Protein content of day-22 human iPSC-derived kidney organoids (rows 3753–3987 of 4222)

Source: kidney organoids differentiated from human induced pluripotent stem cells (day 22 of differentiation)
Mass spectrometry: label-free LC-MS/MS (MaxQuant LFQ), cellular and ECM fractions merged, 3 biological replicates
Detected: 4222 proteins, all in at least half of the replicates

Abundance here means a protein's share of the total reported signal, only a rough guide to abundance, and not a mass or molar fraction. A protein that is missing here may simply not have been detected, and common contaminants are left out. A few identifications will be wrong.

3753. SMIM20 (Small integral membrane protein 20) [Q8N5G0]; 13 ppm
3754. PHKA2 (Phosphorylase b kinase regulatory subunit alpha, liver isoform) [P46019]; 13 ppm
3755. SARDH (Sarcosine dehydrogenase, mitochondrial) [Q9UL12]; 13 ppm
3756. LCMT1 (Leucine carboxyl methyltransferase 1) [Q9UIC8]; 13 ppm
3757. FOXP4 (Forkhead box protein P4) [Q8IVH2]; 13 ppm
3758. SESTD1 (SEC14 domain and spectrin repeat-containing protein 1) [Q86VW0]; 13 ppm
3759. GLA (Alpha-galactosidase A) [P06280]; 13 ppm
3760. DNAJC5 (DnaJ homolog subfamily C member 5) [Q9H3Z4]; 13 ppm
3761. RRP8 (Ribosomal RNA-processing protein 8) [O43159]; 13 ppm
3762. TMEM161A (Transmembrane protein 161A) [Q9NX61]; 13 ppm
3763. BCR (Breakpoint cluster region protein) [P11274]; 13 ppm
3764. RBSN (Rabenosyn-5) [Q9H1K0]; 13 ppm
3765. TBC1D24 (TBC1 domain family member 24) [Q9ULP9]; 13 ppm
3766. GUK1 (Guanylate kinase) [Q16774]; 13 ppm
3767. PACSIN1 (Protein kinase C and casein kinase substrate in neurons protein 1) [Q9BY11]; 13 ppm
3768. NSD2 (Histone-lysine N-methyltransferase NSD2) [O96028]; 13 ppm
3769. GNL2 (Nucleolar GTP-binding protein 2) [Q13823]; 13 ppm
3770. MICAL1 ([F-actin]-monooxygenase MICAL1) [Q8TDZ2]; 13 ppm
3771. FUNDC2 (FUN14 domain-containing protein 2) [Q9BWH2]; 13 ppm
3772. HOOK1 (Protein Hook homolog 1) [Q9UJC3]; 13 ppm
3773. SAP130 (Histone deacetylase complex subunit SAP130) [Q9H0E3]; 13 ppm
3774. MMTAG2 (Multiple myeloma tumor-associated protein 2) [Q9BU76]; 13 ppm
3775. PLPP6 (Polyisoprenoid diphosphate/phosphate phosphohydrolase PLPP6) [Q8IY26]; 13 ppm
3776. CSPG4 (Chondroitin sulfate proteoglycan 4) [Q6UVK1]; 13 ppm
3777. POLR2L (DNA-directed RNA polymerases I, II, and III subunit RPABC5) [P62875]; 13 ppm
3778. MGAT2 (Alpha-1,6-mannosyl-glycoprotein 2-beta-N-acetylglucosaminyltransferase) [Q10469]; 13 ppm
3779. UTP20 (Small subunit processome component 20 homolog) [O75691]; 13 ppm
3780. ARHGEF40 (Rho guanine nucleotide exchange factor 40) [Q8TER5]; 13 ppm
3781. NCS1 (Neuronal calcium sensor 1) [P62166]; 13 ppm
3782. TOM1L2 (TOM1-like protein 2) [Q6ZVM7]; 13 ppm
3783. MAPK7 (Mitogen-activated protein kinase 7) [Q13164]; 13 ppm
3784. CSTF2T (Cleavage stimulation factor subunit 2 tau variant) [Q9H0L4]; 13 ppm
3785. AARS2 (Alanine--tRNA ligase, mitochondrial) [Q5JTZ9]; 13 ppm
3786. ENY2 (Transcription and mRNA export factor ENY2) [Q9NPA8]; 13 ppm
3787. NACC1 (Nucleus accumbens-associated protein 1) [Q96RE7]; 13 ppm
3788. MRTFB (Myocardin-related transcription factor B) [Q9ULH7]; 13 ppm
3789. TBC1D23 (TBC1 domain family member 23) [Q9NUY8]; 13 ppm
3790. NAB2 (NGFI-A-binding protein 2) [Q15742]; 13 ppm
3791. NOL10 (Nucleolar protein 10) [Q9BSC4]; 13 ppm
3792. NDUFB1 (NADH dehydrogenase [ubiquinone] 1 beta subcomplex subunit 1) [O75438]; 13 ppm
3793. DST (Dystonin) [Q03001]; 13 ppm
3794. RBM19 (Probable RNA-binding protein 19) [Q9Y4C8]; 13 ppm
3795. ZFTRAF1 (Zinc finger TRAF-type-containing protein 1) [P0DTL6]; 13 ppm
3796. SAMD1 (Sterile alpha motif domain-containing protein 1) [Q6SPF0]; 13 ppm
3797. HDDC2 (5'-deoxynucleotidase HDDC2) [Q7Z4H3]; 13 ppm
3798. GUCY1B1 (Guanylate cyclase soluble subunit beta-1) [Q02153]; 13 ppm
3799. RNF170 (E3 ubiquitin-protein ligase RNF170) [Q96K19]; 13 ppm
3800. MFSD10 (Major facilitator superfamily domain-containing protein 10) [Q14728]; 13 ppm
3801. ANKMY2 (Ankyrin repeat and MYND domain-containing protein 2) [Q8IV38]; 12 ppm
3802. DNAJC1 (DnaJ homolog subfamily C member 1) [Q96KC8]; 12 ppm
3803. NRF1 (Nuclear respiratory factor 1) [Q16656]; 12 ppm
3804. DKFZp779P0659 (AP-1 complex subunit sigma-2) [A0A5F9ZI43]; 12 ppm
3805. FNTB (Protein farnesyltransferase subunit beta) [P49356]; 12 ppm
3806. ASL (Argininosuccinate lyase) [P04424]; 12 ppm
3807. ATP6V1F (V-type proton ATPase subunit F) [Q16864]; 12 ppm
3808. ARL2BP (ADP-ribosylation factor-like protein 2-binding protein) [Q9Y2Y0]; 12 ppm
3809. NTMT1 (N-terminal Xaa-Pro-Lys N-methyltransferase 1) [Q9BV86]; 12 ppm
3810. YEATS4 (YEATS domain-containing protein 4) [O95619]; 12 ppm
3811. CLCN5 (H(+)/Cl(-) exchange transporter 5) [P51795]; 12 ppm
3812. STXBP1 (Syntaxin-binding protein 1) [P61764]; 12 ppm
3813. ADI1 (Acireductone dioxygenase) [Q9BV57]; 12 ppm
3814. DMAP1 (DNA methyltransferase 1-associated protein 1) [Q9NPF5]; 12 ppm
3815. TOX3/TOX4 (TOX high mobility group box family member 3) [O15405]; 12 ppm
3816. SNX15 (Sorting nexin-15) [Q9NRS6]; 12 ppm
3817. SRGAP2B/SRGAP2 (SLIT-ROBO Rho GTPase-activating protein 2B) [P0DMP2]; 12 ppm
3818. NLGN4Y/NLGN4X/NLGN2 (Neuroligin-4, Y-linked) [Q8NFZ3]; 12 ppm
3819. AKAP13 (A-kinase anchor protein 13) [Q12802]; 12 ppm
3820. GPKOW (G-patch domain and KOW motifs-containing protein) [Q92917]; 12 ppm
3821. SCAI (Protein SCAI) [Q8N9R8]; 12 ppm
3822. MLST8 (Target of rapamycin complex subunit LST8) [Q9BVC4]; 12 ppm
3823. ZNF768 (Zinc finger protein 768) [Q9H5H4]; 12 ppm
3824. YES1 (Tyrosine-protein kinase Yes) [P07947]; 12 ppm
3825. AKR1C2 (Aldo-keto reductase family 1 member C2) [P52895]; 12 ppm
3826. TARS2 (Threonine--tRNA ligase, mitochondrial) [Q9BW92]; 12 ppm
3827. TMEM231 (Transmembrane protein 231) [Q9H6L2]; 12 ppm
3828. SCFD2 (Sec1 family domain-containing protein 2) [Q8WU76]; 12 ppm
3829. SIRT6 (NAD-dependent protein deacylase sirtuin-6) [Q8N6T7]; 12 ppm
3830. KDM1B (Lysine-specific histone demethylase 2) [Q8NB78]; 12 ppm
3831. ZNF521 (Zinc finger protein 521) [Q96K83]; 12 ppm
3832. XPO4 (Exportin-4) [Q9C0E2]; 12 ppm
3833. ACSS1 (Acetyl-coenzyme A synthetase 2-like, mitochondrial) [Q9NUB1]; 12 ppm
3834. DAXX (Death domain-associated protein 6) [Q9UER7]; 12 ppm
3835. CAMK4 (Calcium/calmodulin-dependent protein kinase type IV) [Q16566]; 12 ppm
3836. CPZ (Carboxypeptidase Z) [Q66K79]; 12 ppm
3837. REPS1 (RalBP1-associated Eps domain-containing protein 1) [Q96D71]; 12 ppm
3838. ATP6AP2 (Renin receptor) [O75787]; 12 ppm
3839. NOP9 (Nucleolar protein 9) [Q86U38]; 12 ppm
3840. KHDRBS2 (KH domain-containing, RNA-binding, signal transduction-associated protein 2) [Q5VWX1]; 12 ppm
3841. CDH11 (Cadherin-11) [P55287]; 12 ppm
3842. FKBP14 (Peptidyl-prolyl cis-trans isomerase FKBP14) [Q9NWM8]; 12 ppm
3843. SMARCD2 (SWI/SNF-related matrix-associated actin-dependent regulator of chromatin subfamily D member 2) [Q92925]; 12 ppm
3844. RXRB (Retinoic acid receptor RXR-beta) [P28702]; 12 ppm
3845. STAT5B (Signal transducer and activator of transcription 5B) [P51692]; 12 ppm
3846. STIM1 (Stromal interaction molecule 1) [Q13586]; 12 ppm
3847. RRP36 (Ribosomal RNA processing protein 36 homolog) [Q96EU6]; 12 ppm
3848. NCAM2 (Neural cell adhesion molecule 2) [O15394]; 12 ppm
3849. ACACA (Acetyl-CoA carboxylase 1) [Q13085]; 12 ppm
3850. PPM1F (Protein phosphatase 1F) [P49593]; 12 ppm
3851. POC1B (POC1 centriolar protein homolog B) [Q8TC44]; 12 ppm
3852. ABRAXAS2 (BRISC complex subunit Abraxas 2) [Q15018]; 12 ppm
3853. OSBPL1A (Oxysterol-binding protein-related protein 1) [Q9BXW6]; 12 ppm
3854. ARID1B (AT-rich interactive domain-containing protein 1B) [Q8NFD5]; 11 ppm
3855. UBE4B (Ubiquitin conjugation factor E4 B) [O95155]; 11 ppm
3856. TBC1D4 (TBC1 domain family member 4) [O60343]; 11 ppm
3857. PYGL (Glycogen phosphorylase, liver form) [P06737]; 11 ppm
3858. SUPT4H1 (Transcription elongation factor SPT4) [P63272]; 11 ppm
3859. SMARCA2 (SWI/SNF-related matrix-associated actin-dependent regulator of chromatin subfamily A member 2) [P51531]; 11 ppm
3860. MAPK8 (Mitogen-activated protein kinase 8) [P45983]; 11 ppm
3861. CLGN (Calmegin) [O14967]; 11 ppm
3862. PAAF1 (Proteasomal ATPase-associated factor 1) [Q9BRP4]; 11 ppm
3863. BIRC6 (Dual E2 ubiquitin-conjugating enzyme/E3 ubiquitin-protein ligase BIRC6) [Q9NR09]; 11 ppm
3864. DDX52 (Probable ATP-dependent RNA helicase DDX52) [Q9Y2R4]; 11 ppm
3865. MSH3 (DNA mismatch repair protein Msh3) [P20585]; 11 ppm
3866. NAA40 (N-alpha-acetyltransferase 40) [Q86UY6]; 11 ppm
3867. XXYLT1 (Xyloside xylosyltransferase 1) [Q8NBI6]; 11 ppm
3868. LRSAM1 (E3 ubiquitin-protein ligase LRSAM1) [Q6UWE0]; 11 ppm
3869. TTYH3 (Protein tweety homolog 3) [Q9C0H2]; 11 ppm
3870. LIPG (Endothelial lipase) [Q9Y5X9]; 11 ppm
3871. LSM3 (U6 snRNA-associated Sm-like protein LSm3) [P62310]; 11 ppm
3872. ABCB7 (Iron-sulfur clusters transporter ABCB7, mitochondrial) [O75027]; 11 ppm
3873. WRNIP1 (ATPase WRNIP1) [Q96S55]; 11 ppm
3874. ABCB6 (ATP-binding cassette sub-family B member 6) [Q9NP58]; 11 ppm
3875. DCUN1D5 (DCN1-like protein 5) [Q9BTE7]; 11 ppm
3876. TRAF6 (TNF receptor-associated factor 6) [Q9Y4K3]; 11 ppm
3877. HIP1 (Huntingtin-interacting protein 1) [O00291]; 11 ppm
3878. CWF19L1 (CWF19-like protein 1) [Q69YN2]; 11 ppm
3879. LSAMP (Limbic system-associated membrane protein) [Q13449]; 11 ppm
3880. DIP2B (Disco-interacting protein 2 homolog B) [Q9P265]; 11 ppm
3881. TUBA4A (Tubulin alpha-4A chain) [P68366]; 11 ppm
3882. GORASP1 (Golgi reassembly-stacking protein 1) [A0A8Q3WLK9]; 11 ppm
3883. CAPN5 (Calpain-5) [O15484]; 11 ppm
3884. LIMD2 (LIM domain-containing protein 2) [Q9BT23]; 11 ppm
3885. ADGRA2 (Adhesion G protein-coupled receptor A2) [Q96PE1]; 11 ppm
3886. PARN (Poly(A)-specific ribonuclease PARN) [O95453]; 11 ppm
3887. VSNL1 (Visinin-like protein 1) [P62760]; 11 ppm
3888. NAA25 (N-alpha-acetyltransferase 25, NatB auxiliary subunit) [Q14CX7]; 11 ppm
3889. AAK1 (AP2-associated protein kinase 1) [Q2M2I8]; 11 ppm
3890. INTS4 (Integrator complex subunit 4) [Q96HW7]; 11 ppm
3891. TCAF1 (TRPM8 channel-associated factor 1) [Q9Y4C2]; 11 ppm
3892. COG4 (Conserved oligomeric Golgi complex subunit 4) [Q9H9E3]; 11 ppm
3893. ITGA8 (Integrin alpha-8) [P53708]; 11 ppm
3894. COMMD3 (COMM domain-containing protein 3) [Q9UBI1]; 11 ppm
3895. CACNA1A (Voltage-dependent P/Q-type calcium channel subunit alpha-1A) [O00555]; 11 ppm
3896. TERF2 (Telomeric repeat-binding factor 2) [Q15554]; 11 ppm
3897. DPP7 (Dipeptidyl peptidase 2) [Q9UHL4]; 11 ppm
3898. TTC28 (Tetratricopeptide repeat protein 28) [Q96AY4]; 11 ppm
3899. STK38 (Serine/threonine-protein kinase 38) [Q15208]; 11 ppm
3900. RNF214 (RING finger protein 214) [Q8ND24]; 11 ppm
3901. DLG3 (Disks large homolog 3) [Q92796]; 11 ppm
3902. GRK2 (Beta-adrenergic receptor kinase 1) [P25098]; 11 ppm
3903. MED8 (Mediator of RNA polymerase II transcription subunit 8) [Q96G25]; 11 ppm
3904. PHF20L1 (PHD finger protein 20-like protein 1) [A8MW92]; 11 ppm
3905. NR2F1 (COUP transcription factor 1) [P10589]; 11 ppm
3906. TBK1 (Serine/threonine-protein kinase TBK1) [Q9UHD2]; 11 ppm
3907. LRRC17 (Leucine-rich repeat-containing protein 17) [Q8N6Y2]; 11 ppm
3908. ASCC3 (Activating signal cointegrator 1 complex subunit 3) [Q8N3C0]; 11 ppm
3909. CNOT6/CNOT6L (CCR4-NOT transcription complex subunit 6) [Q9ULM6]; 11 ppm
3910. GRIPAP1 (GRIP1-associated protein 1) [Q4V328]; 11 ppm
3911. POGLUT3 (Protein O-glucosyltransferase 3) [Q7Z4H8]; 11 ppm
3912. GIT2 (ARF GTPase-activating protein GIT2) [Q14161]; 11 ppm
3913. THNSL1 (Threonine synthase-like 1) [Q8IYQ7]; 10 ppm
3914. LGI2 (Leucine-rich repeat LGI family member 2) [Q8N0V4]; 10 ppm
3915. PREPL (Prolyl endopeptidase-like) [Q4J6C6]; 10 ppm
3916. VMP1 (Vacuole membrane protein 1) [K7EL93]; 10 ppm
3917. TGOLN2 (Trans-Golgi network integral membrane protein 2) [O43493]; 10 ppm
3918. GFRA2 (GDNF family receptor alpha-2) [O00451]; 10 ppm
3919. POMK (Protein O-mannose kinase) [Q9H5K3]; 10 ppm
3920. CCDC50 (Coiled-coil domain-containing protein 50) [Q8IVM0]; 10 ppm
3921. CD99 (CD99 antigen) [P14209]; 10 ppm
3922. DNAJC2 (DnaJ homolog subfamily C member 2) [Q99543]; 10 ppm
3923. PWP1 (Periodic tryptophan protein 1 homolog) [Q13610]; 10 ppm
3924. RLF (Zinc finger protein Rlf) [Q13129]; 10 ppm
3925. KIF20A (Kinesin-like protein KIF20A) [O95235]; 10 ppm
3926. ACSS2 (Acetyl-coenzyme A synthetase, cytoplasmic) [Q9NR19]; 10 ppm
3927. B2M (Beta-2-microglobulin) [P61769]; 10 ppm
3928. WNK2 (Serine/threonine-protein kinase WNK2) [Q9Y3S1]; 10 ppm
3929. POLD3 (DNA polymerase delta subunit 3) [Q15054]; 10 ppm
3930. AGL (Glycogen debranching enzyme) [P35573]; 10 ppm
3931. PPP1R18 (Phostensin) [Q6NYC8]; 10 ppm
3932. KPNA1 (Importin subunit alpha-5) [P52294]; 10 ppm
3933. HOMER1 (Homer protein homolog 1) [Q86YM7]; 10 ppm
3934. CRABP1 (Cellular retinoic acid-binding protein 1) [P29762]; 10 ppm
3935. MYO9B (Unconventional myosin-IXb) [Q13459]; 10 ppm
3936. ZNF316 (Zinc finger protein 316) [A6NFI3]; 10 ppm
3937. RABGGTA (Geranylgeranyl transferase type-2 subunit alpha) [Q92696]; 10 ppm
3938. SOS1 (Son of sevenless homolog 1) [Q07889]; 9.9 ppm
3939. VCPIP1 (Deubiquitinating protein VCPIP1) [Q96JH7]; 9.9 ppm
3940. SREK1 (Splicing regulatory glutamine/lysine-rich protein 1) [Q8WXA9]; 9.9 ppm
3941. ADGRL2 (Latrophilin-2) [A0A6I8PRJ0]; 9.9 ppm
3942. PRXL2B (Prostamide/prostaglandin F synthase) [Q8TBF2]; 9.9 ppm
3943. SPAG7 (Sperm-associated antigen 7) [O75391]; 9.9 ppm
3944. DMD (Dystrophin) [P11532]; 9.9 ppm
3945. MBOAT2 (Membrane-bound glycerophospholipid O-acyltransferase 2) [Q6ZWT7]; 9.8 ppm
3946. TBC1D10B (TBC1 domain family member 10B) [Q4KMP7]; 9.8 ppm
3947. FADS1 (Acyl-CoA (8-3)-desaturase) [O60427]; 9.8 ppm
3948. CNOT10 (CCR4-NOT transcription complex subunit 10) [Q9H9A5]; 9.8 ppm
3949. RCN3 (Reticulocalbin-3) [Q96D15]; 9.7 ppm
3950. SRPX (Sushi repeat-containing protein SRPX) [P78539]; 9.7 ppm
3951. TANC1 (Protein TANC1) [Q9C0D5]; 9.7 ppm
3952. CDYL (Chromodomain Y-like protein) [Q9Y232]; 9.7 ppm
3953. FAM118B (Protein FAM118B) [Q9BPY3]; 9.7 ppm
3954. NRP2 (Neuropilin-2) [O60462]; 9.7 ppm
3955. RFC1 (Replication factor C subunit 1) [P35251]; 9.7 ppm
3956. INTS6 (Integrator complex subunit 6) [Q9UL03]; 9.7 ppm
3957. NEDD8 (Ubiquitin-like protein NEDD8) [Q15843]; 9.6 ppm
3958. SIRT2 (NAD-dependent protein deacetylase sirtuin-2) [Q8IXJ6]; 9.6 ppm
3959. ACAP2 (Arf-GAP with coiled-coil, ANK repeat and PH domain-containing protein 2) [Q15057]; 9.6 ppm
3960. STK39 (STE20/SPS1-related proline-alanine-rich protein kinase) [Q9UEW8]; 9.6 ppm
3961. MTMR1 (Phosphatidylinositol-3-phosphate phosphatase MTMR1) [Q13613]; 9.5 ppm
3962. TSPO (Translocator protein) [P30536]; 9.5 ppm
3963. ACOX3 (Peroxisomal acyl-coenzyme A oxidase 3) [O15254]; 9.5 ppm
3964. MTHFD1L (Monofunctional C1-tetrahydrofolate synthase, mitochondrial) [Q6UB35]; 9.4 ppm
3965. BDH1 (D-beta-hydroxybutyrate dehydrogenase, mitochondrial) [Q02338]; 9.4 ppm
3966. KLHL22 (Kelch-like protein 22) [Q53GT1]; 9.4 ppm
3967. ADNP2 (Activity-dependent neuroprotector homeobox protein 2) [Q6IQ32]; 9.4 ppm
3968. CRELD2 (Protein disulfide isomerase CRELD2) [Q6UXH1]; 9.4 ppm
3969. MAP1A (Microtubule-associated protein 1A) [P78559]; 9.4 ppm
3970. PLAT (Tissue-type plasminogen activator) [P00750]; 9.3 ppm
3971. CDCA8 (Borealin) [Q53HL2]; 9.3 ppm
3972. CRACD (Capping protein-inhibiting regulator of actin dynamics) [Q6ZU35]; 9.3 ppm
3973. PLXNB1 (Plexin-B1) [O43157]; 9.3 ppm
3974. SETD1A (Histone-lysine N-methyltransferase SETD1A) [O15047]; 9.3 ppm
3975. MYO5A (Unconventional myosin-Va) [Q9Y4I1]; 9.2 ppm
3976. DHCR24 (Delta(24)-sterol reductase) [Q15392]; 9.2 ppm
3977. NENF (Neudesin) [Q9UMX5]; 9.2 ppm
3978. MDN1 (Midasin) [Q9NU22]; 9.1 ppm
3979. DDX51 (ATP-dependent RNA helicase DDX51) [Q8N8A6]; 9.1 ppm
3980. TMSB4X (Thymosin beta-4) [P62328]; 9.1 ppm
3981. RACGAP1 (Rac GTPase-activating protein 1) [Q9H0H5]; 9.1 ppm
3982. MRI1 (Methylthioribose-1-phosphate isomerase) [Q9BV20]; 9.1 ppm
3983. SF3B5 (Splicing factor 3B subunit 5) [Q9BWJ5]; 9 ppm
3984. TRAPPC13 (Trafficking protein particle complex subunit 13) [A5PLN9]; 9 ppm
3985. DGUOK (Deoxyguanosine kinase, mitochondrial) [Q16854]; 9 ppm
3986. OGA (Protein O-GlcNAcase) [O60502]; 8.9 ppm
3987. MARK2 (Serine/threonine-protein kinase MARK2) [Q7KZI7]; 8.9 ppm